== Chlorocebus sabaeus SSNA1 – SS nuclear autoantigen 1 [A0A0D9RVE7] ==

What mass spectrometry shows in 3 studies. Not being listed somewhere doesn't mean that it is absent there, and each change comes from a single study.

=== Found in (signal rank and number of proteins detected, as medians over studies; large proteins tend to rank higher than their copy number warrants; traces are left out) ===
  Vero E6 cells  no. 2400 of 5100 (2 studies, 1800 to 3000)
  Vero E6 cells (Chlorocebus sabaeus with Severe acute respiratory syndrome coronavirus 2)  no. 2500 of 5200 (2 studies, 1900 to 3100)
  COS-7 cells  no. 3900 of 7900 (1 study)